Eif4g2 – Eukaryotic translation initiation factor 4 gamma 2, Mus musculus [Q62448] (entries 1 to 222 of 445)

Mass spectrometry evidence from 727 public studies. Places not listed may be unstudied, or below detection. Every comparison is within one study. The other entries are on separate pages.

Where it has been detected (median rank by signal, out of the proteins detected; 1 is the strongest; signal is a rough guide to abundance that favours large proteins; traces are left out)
* B16-F10 cells | rank 230 of 7400 (1 study)
* N9 microglia | rank 270 of 6300 (1 study)
* LLC cells | rank 290 of 5500 (1 study)
* embryo head | rank 340 of 7400 (1 study)
* B16 cells | rank 310 of 5600 (1 study)
* BMA3.1A7 cells | rank 350 of 5500 (1 study)
* E0771 cells | rank 390 of 6000 (1 study)
* ML-1 cells | rank 450 of 7000 (1 study)
* lung fibroblasts | rank 460 of 7100 (1 study)
* MH22a cells | rank 440 of 6300 (1 study)
* KPK cells | rank 340 of 3700 (1 study)
* somites | rank 490 of 7500 (1 study)
* NSC-34 cells | rank 460 of 6300 (1 study)
* muscle satellite cells | rank 300 of 2700 (1 study)
* KP-1 cells | rank 360 of 3600 (1 study)
* Th2 cells | rank 520 of 7200 (2 studies, 510 to 540)
* anterior presomitic mesoderm | rank 540 of 7500 (1 study)
* blood progenitor cells | rank 590 of 8300 (1 study)
* fibroblasts | rank 530 of 6400 (2 studies, 360 to 700)
* cortical astrocytes | rank 550 of 6500 (1 study)
* neocortex | rank 490 of 5100 (1 study)
* lymph node T cells | rank 580 of 7000 (1 study)
* forebrain | rank 600 of 7600 (1 study)
* posterior presomitic mesoderm | rank 610 of 7400 (1 study)
* cytotoxic T cells | rank 580 of 6600 (5 studies, 510 to 1000)
* glomeruli | rank 720 of 9700 (1 study)
* J774A.1 cells | rank 580 of 5900 (1 study)
* head | rank 590 of 5800 (1 study)
* activated B cells | rank 690 of 7800 (2 studies, 560 to 820)
* cortical neurons (Mus musculus with West Nile virus) | rank 550 of 4800 (1 study)
* cancer-associated fibroblasts | rank 600 of 5500 (1 study)
* Th17 cells | rank 560 of 4600 (2 studies, 420 to 700)
* liver sinusoidal endothelial cells | rank 690 of 6500 (1 study)
* neural stem cells | rank 510 of 3600 (4 studies, 400 to 730)
* spermatocytes | rank 720 of 7000 (1 study)
* tenocytes | rank 680 of 6200 (1 study)
* kidney medullary cells | rank 560 of 4200 (1 study)
* activated CD4+ T cells | rank 590 of 4600 (2 studies, 490 to 700)
* diaphragm | rank 690 of 6100 (1 study)
* gastruloids | rank 630 of 5000 (1 study)
* LM3 cells | rank 690 of 5800 (1 study)
* MutuDC cells | rank 730 of 6400 (1 study)
* immortalized bone marrow-derived macrophages | rank 600 of 4400 (5 studies, 550 to 1000)
* lens | rank 520 of 3100 (2 studies, 450 to 580)
* muscle stem cells | rank 720 of 5900 (2 studies, 670 to 760)
* embryonic stem cells | rank 660 of 4900 (26 studies, middle half 590 to 900)
* pluripotent stem cells | rank 790 of 7000 (1 study)
* embryo | rank 700 of 5400 (2 studies, 560 to 830)
* Ba/F3 cells | rank 680 of 4900 (3 studies, 580 to 810)
* spinal cord stem cell cultures | rank 680 of 4900 (1 study)
* colon epithelial cells | rank 670 of 4700 (5 studies, 480 to 1700)
* CD8+ T cells | rank 810 of 6500 (15 studies, middle half 630 to 1200)
* NIH-3T3 cells | rank 700 of 4900 (7 studies, 440 to 910)
* lung tumor | rank 730 of 5000 (2 studies, 420 to 1000)
* Pfa1 cells | rank 660 of 4100 (1 study)
* Neuro-2a cells | rank 870 of 6900 (3 studies, 500 to 1300)
* bEnd.3 cells | rank 770 of 5300 (2 studies, 620 to 920)
* cortical neurons | rank 730 of 4900 (9 studies, middle half 700 to 990)
* T-cell blasts | rank 680 of 4100 (1 study)
* immortalized macrophages | rank 630 of 3400 (2 studies, 370 to 890)
* lacrimal gland | rank 410 of 1500 (1 study)
* bone marrow pro/pre-B cells | rank 700 of 4200 (1 study)
* spinal cord neural stem cells | rank 800 of 5400 (1 study)
* MPC3 cells | rank 550 of 2500 (1 study)
* adipose tissue | rank 880 of 6500 (1 study)
* activated splenocytes | rank 780 of 5000 (1 study)
* mast cells | rank 890 of 6600 (1 study)
* retinal progenitor cells | rank 760 of 4700 (1 study)
* induced regulatory T cells | rank 680 of 3800 (1 study)
* skin fibroblasts | rank 820 of 5400 (1 study)
* CLU177 cells | rank 720 of 4100 (1 study)
* blood myeloid cells | rank 880 of 6000 (1 study)
* BV-2 cells | rank 890 of 6000 (5 studies, 370 to 1300)
* pancreas | rank 950 of 7000 (3 studies, 810 to 1100)
* lung adenocarcinoma cells | rank 850 of 5500 (1 study)
* primary myoblasts | rank 830 of 5000 (2 studies, 570 to 1100)
* AML cells | rank 880 of 5600 (1 study)
* Hoxb8-FL cells | rank 620 of 2600 (1 study)
* hippocampal neurons | rank 1000 of 7300 (2 studies, 1000 to 1100)
* round spermatids | rank 950 of 6100 (2 studies, 730 to 1200)
* embryonic cerebral cortex | rank 960 of 6200 (2 studies, 810 to 1100)
* CGR8 cells | rank 950 of 6000 (1 study)
* MII oocytes | rank 880 of 5200 (3 studies, 840 to 990)
* preCFU-E bone marrow progenitors | rank 820 of 4400 (1 study)
* primary neurons | rank 1200 of 9200 (1 study)
* pericytes | rank 880 of 5000 (1 study)
* RAW264.7 cells | rank 770 of 3800 (6 studies, 390 to 1200)
* late 2-cell embryo | rank 910 of 5200 (2 studies, 840 to 980)
* lung tumor-derived cells | rank 530 of 1800 (1 study)
* late 1-cell embryo | rank 920 of 5200 (2 studies, 820 to 1000)
* Paneth cells | rank 870 of 4600 (1 study)
* Paneth cells (Mus musculus with Salmonella enterica) | rank 880 of 4600 (1 study)
* bone marrow inflammatory monocytes | rank 1100 of 6700 (1 study)
* spleen B cells | rank 1000 of 5900 (2 studies, 850 to 1100)
* 8-cell embryo | rank 810 of 3900 (2 studies, 750 to 880)
* NCU10K cells | rank 780 of 3600 (1 study)
* hepatoma cells | rank 1200 of 8600 (1 study)
* ovary | rank 1100 of 6900 (2 studies, 710 to 1500)
* iKras PDAC cells | rank 940 of 5100 (1 study)
* podocytes | rank 970 of 5500 (2 studies, 470 to 1500)
* MEF cells | rank 950 of 5100 (1 study)
* embryonic fibroblasts | rank 920 of 4800 (26 studies, middle half 740 to 1200)
* cortical cultures | rank 860 of 4200 (1 study)
* RAW264.7 cells (Mus musculus with Streptococcus suis) | rank 700 of 2800 (1 study)
* natural killer cells | rank 900 of 4600 (2 studies, 800 to 1000)
* tail tendon | rank 640 of 2300 (1 study)
* thalamus | rank 1300 of 8800 (1 study)
* submandibular gland | rank 830 of 3900 (1 study)
* forebrain excitatory neurons | rank 920 of 4700 (1 study)
* muscle-tendon junction | rank 780 of 3400 (1 study)
* cultured hippocampal neurons | rank 900 of 4400 (1 study)
* preosteoclasts | rank 1000 of 5600 (1 study)
* AML12 cells | rank 860 of 4100 (3 studies, 680 to 1200)
* T cells | rank 1100 of 6100 (3 studies, 780 to 1400)
* mIMCD-3 cells | rank 980 of 5100 (2 studies, 710 to 1200)
* spleen | rank 1100 of 6300 (12 studies, middle half 940 to 1400)
* small cell lung cancer cells | rank 1100 of 5700 (1 study)
* Pfa1 embryonic fibroblasts | rank 610 of 1900 (1 study)
* leukemia stem cells | rank 1100 of 6100 (2 studies)
* inhibitory forebrain neurons | rank 860 of 3800 (1 study)
* mini-oocytes | rank 1100 of 6000 (1 study)
* 4-cell embryo | rank 840 of 3600 (2 studies, 830 to 860)
* B cells | rank 1100 of 6000 (3 studies, 440 to 1300)
* colon epithelium (Mus musculus with Citrobacter rodentium) | rank 1100 of 6300 (1 study)
* neural progenitor cells | rank 700 of 2400 (3 studies, 420 to 810)
* muscle | rank 870 of 3500 (2 studies, 740 to 1000)
* hematopoietic stem cells | rank 1000 of 4900 (2 studies, 730 to 1300)
* bone marrow monocytes | rank 950 of 4100 (1 study)
* C2C12 cells | rank 1300 of 7200 (1 study)
* CT26 cells | rank 700 of 2100 (1 study)
* spermatogonia | rank 1200 of 5900 (2 studies, 1000 to 1300)
* testis | rank 1100 of 5500 (8 studies, middle half 840 to 1300)
* blastocyst | rank 1000 of 4300 (4 studies, 700 to 1500)
* pancreatic cancer cells | rank 1300 of 7100 (1 study)
* midbrain | rank 1100 of 5100 (1 study)
* preMegE bone marrow progenitors | rank 1000 of 4200 (1 study)
* cortical cultures (Mus musculus with Human alphaherpesvirus 1) | rank 1000 of 4100 (1 study)
* hepatocellular carcinoma tumor | rank 520 of 1100 (1 study)
* CD4+ T cells | rank 1300 of 6600 (8 studies, middle half 960 to 1500)
* neural retina | rank 1300 of 6200 (2 studies, 1000 to 1500)
* visceral adipose tissue | rank 1500 of 8700 (1 study)
* osteoclasts | rank 940 of 3400 (1 study)
* forearm bone | rank 1300 of 6400 (1 study)
* hematopoietic progenitor cells | rank 1300 of 6600 (1 study)
* intestinal organoids | rank 1100 of 4600 (3 studies, 740 to 1300)
* intestinal epithelial cells | rank 1400 of 7300 (1 study)
* lymph node fibroblastic reticular cells | rank 850 of 2800 (1 study)
* thymus | rank 1400 of 7800 (3 studies, 850 to 1500)
* mammary tumor cells | rank 850 of 2700 (1 study)
* reprogrammed hepatocytes | rank 1000 of 3800 (1 study)
* morula | rank 940 of 3300 (3 studies, 700 to 1800)
* femur | rank 1300 of 6200 (1 study)
* TtT/GF cells | rank 740 of 2000 (1 study)
* paw skin | rank 1400 of 6900 (2 studies, 1300 to 1500)
* spinal cord macrophages | rank 1500 of 8400 (1 study)
* small intestine | rank 1300 of 6000 (2 studies, 1200 to 1400)
* cardiac outflow tract | rank 1300 of 6200 (1 study)
* cortical projection neurons | rank 650 of 1400 (1 study)
* kidney tubules | rank 1300 of 6100 (2 studies, 1200 to 1400)
* neuroblastoma tumor | rank 1600 of 8200 (2 studies, 1200 to 2000)
* ileum | rank 1300 of 6100 (1 study)
* subcutaneous adipose tissue | rank 1600 of 8700 (1 study)
* macrophages | rank 1300 of 5500 (2 studies, 860 to 1700)
* bone marrow-derived macrophages | rank 1000 of 3600 (13 studies, middle half 770 to 1100)
* cardiomyocytes | rank 1300 of 5800 (2 studies, 840 to 1800)
* frontal cortex | rank 1300 of 5400 (2 studies, 1000 to 1600)
* cardiac endothelial cells | rank 810 of 2100 (1 study)
* pelvis | rank 1400 of 6100 (1 study)
* distal colon | rank 1400 of 6000 (1 study)
* left atrium | rank 1300 of 5300 (2 studies, 1200 to 1400)
* pancreatic islets | rank 1400 of 5900 (5 studies, 710 to 1800)
* aortic arch | rank 730 of 1700 (1 study)
* right atrium | rank 1300 of 5500 (2 studies, 1300 to 1400)
* spleen T cells | rank 1000 of 3300 (1 study)
* alveolar type 2 cells | rank 1100 of 3700 (1 study)
* full-grown oocytes | rank 1000 of 3200 (2 studies)
* pre-B cells | rank 990 of 3000 (2 studies, 570 to 1400)
* sublingual gland | rank 1100 of 3900 (1 study)
* oocytes | rank 830 of 2000 (8 studies, middle half 660 to 1100)
* glomerulus | rank 1200 of 4200 (5 studies, 590 to 1900)
* proximal colon | rank 1400 of 5900 (1 study)
* back skin | rank 1100 of 3600 (1 study)
* prefrontal cortex | rank 1400 of 5600 (4 studies, 860 to 1600)
* naive CD4+ T cells | rank 1100 of 3500 (4 studies, 800 to 1200)
* jejunum | rank 1300 of 4500 (4 studies, 800 to 3500)
* mixed forebrain culture | rank 1100 of 3300 (1 study)
* gastric epithelial cells | rank 1300 of 4400 (1 study)
* corpus callosum | rank 1400 of 5100 (2 studies, 1300 to 1400)
* kidney glomerulus | rank 1800 of 8800 (1 study)
* heart left ventricle | rank 1200 of 3500 (4 studies, 870 to 1200)
* lung neutrophils | rank 1200 of 4000 (2 studies, 1200 to 1300)
* soleus muscle | rank 1400 of 4800 (5 studies, 1300 to 1900)
* stomach | rank 1700 of 7700 (3 studies, 1400 to 2100)
* lung | rank 1500 of 5800 (17 studies, middle half 1100 to 1800)
* spinal cord | rank 1100 of 3300 (3 studies)
* skeletal muscle | rank 1200 of 3600 (13 studies, middle half 850 to 1400)
* dorsal root ganglion | rank 1800 of 7900 (3 studies, 540 to 2000)
* nucleus pulposus | rank 1300 of 4300 (1 study)
* γδT17 cells | rank 1600 of 6100 (1 study)
* heart | rank 1300 of 4000 (28 studies, middle half 1100 to 1600)
* kidney | rank 1500 of 5500 (22 studies, middle half 1300 to 1700)
* gonadal white adipocytes | rank 1800 of 7600 (1 study)
* large intestine | rank 1700 of 7300 (1 study)
* forepaw | rank 1200 of 3500 (1 study)
* brainstem | rank 1400 of 5000 (2 studies, 1200 to 1700)
* MIN6 cells | rank 1500 of 5600 (2 studies, 1100 to 2000)
* IMG microglial cells | rank 1800 of 7700 (2 studies, 1400 to 2200)
* liver endothelial cells | rank 1300 of 4100 (1 study)
* nucleus accumbens | rank 1500 of 5400 (1 study)
* Hoxb8 progenitor cells | rank 1400 of 4800 (1 study)
* colon (Mus musculus with Citrobacter rodentium) | rank 1400 of 4700 (1 study)
* hypothalamus | rank 1600 of 6200 (6 studies, 1200 to 2500)
* 1-cell embryo | rank 930 of 2000 (2 studies, 910 to 950)
* liver | rank 1500 of 5100 (76 studies, middle half 1200 to 1700)
* alveolar macrophages | rank 1300 of 4000 (1 study)
* 2-cell embryo | rank 910 of 1800 (2 studies, 900 to 920)
* Hoxb8-derived macrophages | rank 1500 of 5100 (2 studies, 1300 to 1800)
* right ventricle | rank 1500 of 4800 (4 studies, 1200 to 1700)
* cortico-hippocampal neurons | rank 1300 of 3800 (1 study)
* skin | rank 1600 of 5500 (2 studies, 1400 to 1800)
* left ventricle | rank 1500 of 4800 (5 studies, 1200 to 1800)
* bone marrow neutrophils | rank 1400 of 4000 (3 studies, 1100 to 2300)